## Glycine max LOC100799433 – E1 ubiquitin-activating enzyme

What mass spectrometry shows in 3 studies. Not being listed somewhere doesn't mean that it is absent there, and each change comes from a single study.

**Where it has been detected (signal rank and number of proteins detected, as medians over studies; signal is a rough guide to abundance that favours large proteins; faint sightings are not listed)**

root; #890 of 5500 (1 study)
leaf; #720 of 1900 (1 study)
radicle; #940 of 3100 (1 study)